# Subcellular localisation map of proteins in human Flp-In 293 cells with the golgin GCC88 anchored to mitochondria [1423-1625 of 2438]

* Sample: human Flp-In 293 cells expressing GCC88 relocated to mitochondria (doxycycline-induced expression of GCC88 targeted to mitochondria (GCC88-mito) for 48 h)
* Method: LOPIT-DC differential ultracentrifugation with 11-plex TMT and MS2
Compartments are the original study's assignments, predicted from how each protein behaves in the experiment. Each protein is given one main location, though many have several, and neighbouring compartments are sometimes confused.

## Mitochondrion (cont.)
gene	name	note
VDAC2	Non-selective voltage-gated ion channel VDAC2	
VDAC3	Non-selective voltage-gated ion channel VDAC3	
VWA8	von Willebrand factor A domain-containing protein 8	
WARS2	Tryptophan--tRNA ligase, mitochondrial	
XPNPEP3	Xaa-Pro aminopeptidase 3	
YARS2	Tyrosine--tRNA ligase, mitochondrial	
YBEY	Endoribonuclease YbeY	annotated in UniProt as nucleus
YME1L1	ATP-dependent zinc metalloprotease YME1L1	

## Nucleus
gene	description	note
AATF	Protein AATF	
ABL1	Tyrosine-protein kinase ABL1	
ABL2	Tyrosine-protein kinase ABL2	annotated in UniProt as cytoplasm and cytoskeleton
ABT1	Activator of basal transcription 1	
ACTR8	Actin-related protein 8	
ADAR	Double-stranded RNA-specific adenosine deaminase	
ADARB1	Double-stranded RNA-specific editase 1	
AFG2A	ATPase family gene 2 protein homolog A	annotated in UniProt as cytoplasm and mitochondrion
AFG2B	ATPase family gene 2 protein homolog B	
AKAP17A	A-kinase anchor protein 17A	
AKAP8	A-kinase anchor protein 8	
AKAP8L	A-kinase anchor protein 8-like	
ALKBH2	DNA oxidative demethylase ALKBH2	
ALKBH5	RNA demethylase ALKBH5	
AMZ2	Archaemetzincin-2	
ANAPC10	Anaphase-promoting complex subunit 10	
ANAPC7	Anaphase-promoting complex subunit 7	
API5	Apoptosis inhibitor 5	
APOBEC3C	DNA dC->dU-editing enzyme APOBEC-3C	
APTX	Aprataxin	
AQR	RNA helicase aquarius	
ARFGAP2	ADP-ribosylation factor GTPase-activating protein 2	annotated in UniProt as cytoplasm and Golgi
ARFGAP3	ADP-ribosylation factor GTPase-activating protein 3	annotated in UniProt as cytoplasm and Golgi
ARHGAP11A	Rho GTPase-activating protein 11A	
ARHGAP35	Rho GTPase-activating protein 35	
ARHGEF16	Rho guanine nucleotide exchange factor 16	annotated in UniProt as cytoplasm
ARHGEF18	Rho guanine nucleotide exchange factor 18	annotated in UniProt as cytoplasm and cytoskeleton
ARPP19	cAMP-regulated phosphoprotein 19	annotated in UniProt as cytoplasm
ASXL1	Polycomb group protein ASXL1	
ATM	Serine-protein kinase ATM	
ATR	Serine/threonine-protein kinase ATR	
ATRIP	ATR-interacting protein	
ATRX	Transcriptional regulator ATRX	
AURKA	Aurora kinase A	annotated in UniProt as cytoplasm and cytoskeleton
AURKB	Aurora kinase B	
BACC1	BPTF-associated chromatin complex component 1	
BAP1	Ubiquitin carboxyl-terminal hydrolase BAP1	
BARD1	BRCA1-associated RING domain protein 1	
BCAS2	Pre-mRNA-splicing factor SPF27	
BLM	RecQ-like DNA helicase BLM	
BMS1	Ribosome biogenesis protein BMS1 homolog	
BOP1	Ribosome biogenesis protein BOP1	
BRAP	BRCA1-associated protein	annotated in UniProt as cytoplasm
BRCA1	Breast cancer type 1 susceptibility protein	
BRCA2	Breast cancer type 2 susceptibility protein	
BRD9	Bromodomain-containing protein 9	
BRIP1	Fanconi anemia group J protein	
BRIX1	Ribosome biogenesis protein BRX1 homolog	
BUD13	BUD13 homolog	
BUD23	18S rRNA (guanine-N(7))-methyltransferase	
BUD31	Protein BUD31 homolog	
BZW1	eIF5-mimic protein 2	
BZW2	eIF5-mimic protein 1	annotated in UniProt as cytoplasm
C18orf21	UPF0711 protein C18orf21	
C1orf174	UPF0688 protein C1orf174	
C2orf49	Ashwin	
C8orf33	UPF0488 protein C8orf33	
C9orf78	Splicing factor C9orf78	
CAAP1	Caspase activity and apoptosis inhibitor 1	
CACTIN	Splicing factor Cactin	
CAMSAP3	Calmodulin-regulated spectrin-associated protein 3	annotated in UniProt as cytoplasm and cytoskeleton
CARMIL2	Capping protein, Arp2/3 and myosin-I linker protein 2	annotated in UniProt as cytoplasm and cytoskeleton
CARNMT1	Carnosine N-methyltransferase	
CBLL1	E3 ubiquitin-protein ligase Hakai	
CBX4	E3 SUMO-protein ligase CBX4	
CBX6	Chromobox protein homolog 6	
CCAR1	Cell division cycle and apoptosis regulator protein 1	annotated in UniProt as cytoplasm and perinuclear region
CCDC12	Coiled-coil domain-containing protein 12	
CCDC137	Coiled-coil domain-containing protein 137	
CCDC59	Thyroid transcription factor 1-associated protein 26	
CCDC71L	Coiled-coil domain-containing protein 71L	
CCDC86	Coiled-coil domain-containing protein 86	
CCDC9	Coiled-coil domain-containing protein 9	
CCNA2	Cyclin-A2	
CCNB1	G2/mitotic-specific cyclin-B1	
CCNC	Cyclin-C	
CCNH	Cyclin-H	
CCNK	Cyclin-K	
CCNL1	Cyclin-L1	
CD2BP2	CD2 antigen cytoplasmic tail-binding protein 2	
CDC20	Cell division cycle protein 20 homolog	
CDC27	Cell division cycle protein 27 homolog	
CDC40	Pre-mRNA-processing factor 17	
CDC73	Parafibromin	
CDK12	Cyclin-dependent kinase 12	
CDK13	Cyclin-dependent kinase 13	
CDK7	Cyclin-dependent kinase 7	
CDK8	Cyclin-dependent kinase 8	
CDKN2AIP	CDKN2A-interacting protein	
CDKN2AIPNL	CDKN2AIP N-terminal-like protein	
CEBPZ	CCAAT/enhancer-binding protein zeta	
CELF1	CUGBP Elav-like family member 1	
CELF2	CUGBP Elav-like family member 2	
CENPP	Centromere protein P	
CENPU	Centromere protein U	
CEP170	Centrosomal protein of 170 kDa	annotated in UniProt as cytoplasm and cytoskeleton
CEP85	Centrosomal protein of 85 kDa	
CETN2	Centrin-2	
CFAP20	Cilia- and flagella-associated protein 20	
CFAP298	Cilia- and flagella-associated protein 298	annotated in UniProt as cytoplasm and cytoskeleton
CHAF1B	Chromatin assembly factor 1 subunit B	
CHD3	Chromodomain-helicase-DNA-binding protein 3	
CHD6	Chromodomain-helicase-DNA-binding protein 6	
CHMP1B	Charged multivesicular body protein 1b	annotated in UniProt as cytoplasm and cytosol
CHTF18	Chromosome transmission fidelity protein 18 homolog	
CIZ1	Cip1-interacting zinc finger protein	
CLASP1	CLIP-associating protein 1	
CLASP2	CLIP-associating protein 2	
CLK3	Dual specificity protein kinase CLK3	
CLP1	Polyribonucleotide 5'-hydroxyl-kinase Clp1	
CMTR1	Cap-specific mRNA (nucleoside-2'-O-)-methyltransferase 1	
COIL	Coilin	
CPSF2	Cleavage and polyadenylation specificity factor subunit 2	
CPSF4	Cleavage and polyadenylation specificity factor subunit 4	
CREBBP	CREB-binding protein	
CRMP1	Dihydropyrimidinase-related protein 1	annotated in UniProt as cytoplasm and cytoskeleton
CRNKL1	Crooked neck-like protein 1	
CSNK1A1	Casein kinase I isoform alpha	
CSNK1E	Casein kinase I isoform epsilon	
CSTF1	Cleavage stimulation factor subunit 1	
CSTF2	Cleavage stimulation factor subunit 2	
CSTF2T	Cleavage stimulation factor subunit 2 tau variant	
CSTF3	Cleavage stimulation factor subunit 3	
CTNNBL1	Beta-catenin-like protein 1	
CUL3	Cullin-3	
CUSTOS	Protein CUSTOS	
CUTC	Copper homeostasis protein cutC homolog	
CWC15	Spliceosome-associated protein CWC15 homolog	
CWC22	Pre-mRNA-splicing factor CWC22 homolog	
CWC25	Pre-mRNA-splicing factor CWC25 homolog	
CWC27	Spliceosome-associated protein CWC27 homolog	
CWF19L1	CWF19-like protein 1	
CWF19L2	CWF19-like protein 2	
CXXC1	CXXC-type zinc finger protein 1	
DAXX	Death domain-associated protein 6	
DAZAP1	DAZ-associated protein 1	
DCAF13	DDB1- and CUL4-associated factor 13	
DCUN1D4	DCN1-like protein 4	
DCUN1D5	DCN1-like protein 5	
DDX10	Probable ATP-dependent RNA helicase DDX10	
DDX11	ATP-dependent DNA helicase DDX11	
DDX18	ATP-dependent RNA helicase DDX18	
DDX19A	ATP-dependent RNA helicase DDX19A	
DDX19B	ATP-dependent RNA helicase DDX19B	
DDX21	Nucleolar RNA helicase 2	
DDX24	ATP-dependent RNA helicase DDX24	
DDX27	Probable ATP-dependent RNA helicase DDX27	
DDX31	ATP-dependent DNA helicase DDX31	
DDX39A	ATP-dependent RNA helicase DDX39A	
DDX42	ATP-dependent RNA helicase DDX42	
DDX47	Probable ATP-dependent RNA helicase DDX47	
DDX49	Probable ATP-dependent RNA helicase DDX49	
DDX50	ATP-dependent RNA helicase DDX50	
DDX51	ATP-dependent RNA helicase DDX51	
DDX52	Probable ATP-dependent RNA helicase DDX52	
DDX54	ATP-dependent RNA helicase DDX54	
DDX55	ATP-dependent RNA helicase DDX55	
DDX56	Probable ATP-dependent RNA helicase DDX56	
DDX59	Probable ATP-dependent RNA helicase DDX59	
DENND5B	DENN domain-containing protein 5B	annotated in UniProt as membrane
DENR	Density-regulated protein	annotated in UniProt as cytoplasm
DGCR8	Microprocessor complex subunit DGCR8	
DHX16	Pre-mRNA-splicing factor ATP-dependent RNA helicase DHX16	
DHX33	ATP-dependent RNA helicase DHX33	
DHX34	Probable ATP-dependent RNA helicase DHX34	
DHX35	Probable ATP-dependent RNA helicase DHX35	
DHX36	ATP-dependent DNA/RNA helicase DHX36	
DHX37	Probable ATP-dependent RNA helicase DHX37	
DHX38	Pre-mRNA-splicing factor ATP-dependent RNA helicase PRP16	
DHX40	Probable ATP-dependent RNA helicase DHX40	
DHX8	ATP-dependent RNA helicase DHX8	
DIS3	Exosome complex exonuclease RRP44	
DNAJB1	DnaJ homolog subfamily B member 1	
DNAJC17	DnaJ homolog subfamily C member 17	
DNAJC8	DnaJ homolog subfamily C member 8	
DNM1L	Dynamin-1-like protein	annotated in UniProt as cytoplasm and cytosol
DNTTIP2	Deoxynucleotidyltransferase terminal-interacting protein 2	
DONSON	Protein downstream neighbor of Son	
DPY30	Protein dpy-30 homolog	
DPYSL4	Dihydropyrimidinase-related protein 4	annotated in UniProt as cytoplasm
DROSHA	Ribonuclease 3	
DTL	Denticleless protein homolog	
DYNLL2	Dynein light chain 2, cytoplasmic	annotated in UniProt as cytoplasm and cytoskeleton
ELL	RNA polymerase II elongation factor ELL	
EMG1	Ribosomal RNA small subunit methyltransferase NEP1	
ENGASE	Cytosolic endo-beta-N-acetylglucosaminidase	annotated in UniProt as cytoplasm and cytosol
EP300	Histone acetyltransferase p300	
ERCC1	DNA excision repair protein ERCC-1	
ERCC2	General transcription and DNA repair factor IIH helicase subunit XPD	
ERCC3	General transcription and DNA repair factor IIH helicase/translocase subunit XPB	
ERCC4	DNA repair endonuclease XPF	
ERCC5	DNA excision repair protein ERCC-5	
ERCC6	DNA excision repair protein ERCC-6	
ERI1	3'-5' exoribonuclease 1	
ERI3	ERI1 exoribonuclease 3	